# Os08g0543400 (Os08g0543400 protein), Oryza sativa

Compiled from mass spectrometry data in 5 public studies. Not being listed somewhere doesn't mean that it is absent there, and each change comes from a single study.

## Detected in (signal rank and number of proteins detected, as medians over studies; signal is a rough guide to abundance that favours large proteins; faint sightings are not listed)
leaf — rank 2400 of 7500 (3 studies, 1400 to 3700)
shoot (Oryza sativa with Rhizoctonia solani) — rank 2200 of 4300 (1 study)
shoot — rank 2200 of 4300 (1 study)
seedling — rank 2800 of 4200 (1 study)